EGF-induced phosphorylation changes at 10 minutes in long-term estrogen-deprived human MCF7 breast cancer cells

MCF7 is an estrogen receptor-positive human breast cancer line. Long-term estrogen-deprived (LTED) MCF7 cells, grown for a long time without estrogen, model resistance to aromatase inhibitors. The cells were serum-starved for a day and then exposed to epidermal growth factor (EGF) for 10 minutes; phosphorylation sites were compared with unstimulated cells.

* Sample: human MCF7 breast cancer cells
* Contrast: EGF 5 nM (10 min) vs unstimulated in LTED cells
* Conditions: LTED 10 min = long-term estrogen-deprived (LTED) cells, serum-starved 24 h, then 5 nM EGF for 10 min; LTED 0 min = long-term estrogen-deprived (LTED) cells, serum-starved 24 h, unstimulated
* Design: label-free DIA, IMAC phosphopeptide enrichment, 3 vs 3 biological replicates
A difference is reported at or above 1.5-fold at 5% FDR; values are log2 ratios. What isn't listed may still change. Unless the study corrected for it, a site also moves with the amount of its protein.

Of 11825 phosphorylation sites compared, 56 were higher and 1 lower in “LTED 10 min” than in “LTED 0 min”.

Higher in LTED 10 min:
* RNF139 T663 [Q8WU17]  +11.8, 2/2 agree
* MAST4 S156 [O15021]  +8.0, 2/2 agree
* NUP153 S614 [P49790]  +6.8, 3/3 agree
* NBEA S2575 [Q8NFP9]  +5.3, 3/3 agree
* THRAP3 S444 [Q9Y2W1]  +5.0, 3/3 agree
* DDI2 S194 [Q5TDH0]  +4.8, 3/3 agree
* MAPK3 T207 [P27361]  +4.8, 3/3 agree
* RPS6KA3 S386 [P51812]  +4.8, 3/3 agree
* MAPK3 T202 [P27361]  +4.7, 3/3 agree
* MRTFB S66 [Q9ULH7]  +4.6, 3/3 agree
* NELFA T277 [Q9H3P2]  +4.5, 3/3 agree
* THOC5 T328 [Q13769]  +4.4, 3/3 agree
* FAM83H S1025 [Q6ZRV2]  +4.4, 3/3 agree
* OXR1 S201 [Q8N573]  +4.4, 3/3 agree
* MAPK1 T185 [P28482]  +4.3, 3/3 agree
* MAPK1 T190 [P28482]  +4.3, 3/3 agree
* TBC1D16 S383 [Q8TBP0]  +4.1, 3/3 agree
* CASP2 S157 [P42575]  +4.1, 3/3 agree
* MAP2K1 S222 [Q02750]  +3.9, 3/3 agree
* BOD1L1 S800 [Q8NFC6]  +3.9, 3/3 agree
* ZC3H11A S290 [O75152]  +3.8, 3/3 agree
* TNKS1BP1 S228 [Q9C0C2]  +3.7, 3/3 agree
* NUCKS1 S30 [Q9H1E3]  +3.6, 3/3 agree
* LAD1 S468 [O00515]  +3.4, 3/3 agree
* POGZ S746 [Q7Z3K3]  +3.3, 3/3 agree
* GATA3 S115 [P23771]  +3.3, 3/3 agree
* BAHD1 S121 [Q8TBE0]  +3.3, 3/3 agree
* PALLD S893 [Q8WX93]  +3.2, 3/3 agree
* AHNAK S135 [Q09666]  +3.2, 3/3 agree
* PHIP S1315 [Q8WWQ0]  +3.2, 3/3 agree
* SORBS3 S606 [O60504]  +3.0, 3/3 agree
* SLC9A1 S703 [P19634]  +3.0, 3/3 agree
* TNRC18 S2771 [O15417]  +3.0, 3/3 agree
* STMN1 S25 [P16949]  +2.9, 3/3 agree
* RECQL4 S27 [O94761]  +2.9, 3/3 agree
* METTL1 S27 [Q9UBP6]  +2.9, 3/3 agree
* PHF14 S835 [O94880]  +2.8, 3/3 agree
* FAM193A S642 [P78312]  +2.8, 3/3 agree
* ARHGAP35 S1070 [Q9NRY4]  +2.7, 3/3 agree
* SOWAHC S513 [Q53LP3]  +2.6, 3/3 agree
* DENND4C S1225 [Q5VZ89]  +2.6, 3/3 agree
* BOD1L1 S635 [Q8NFC6]  +2.6, 3/3 agree
* SLC9A1 S796 [P19634]  +2.5, 3/3 agree
* MYO5A S1652 [Q9Y4I1]  +2.5, 3/3 agree
* PLEKHF2 S226 [Q9H8W4]  +2.5, 3/3 agree
* ZNF638 S383 [Q14966]  +2.4, 3/3 agree
* MEN1 S487 [O00255]  +2.4, 3/3 agree
* AHCTF1 S1232 [Q8WYP5]  +2.3, 3/3 agree
* RANBP2 S1869 [P49792]  +2.3, 3/3 agree
* DNMT1 S143 [P26358]  +2.3, 3/3 agree
* ZC3HC1 S354 [Q86WB0]  +2.3, 3/3 agree
* ACIN1 S710 [Q9UKV3]  +2.2, 3/3 agree
* NEBL S953 [O76041]  +2.2, 3/3 agree
* ANK3 S4298 [Q12955]  +1.9, 3/3 agree
* PBRM1 S39 [Q86U86]  +1.9, 3/3 agree
* KIF4A S801 [O95239]  +1.8, 3/3 agree

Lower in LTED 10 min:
* OSTF1 S213 [Q92882]  -2.4, 3/3 agree

The strongest increases include the activation-loop sites of ERK1 and ERK2 (MAPK3 T202/T207, MAPK1 T185/T190), MEK1 S222 and RSK2 (RPS6KA3 S386), the canonical RAS–RAF–MEK–ERK cascade triggered by the EGF receptor. Many of the other rising sites sit on nuclear and cytoskeletal proteins that are plausible downstream targets of this pathway.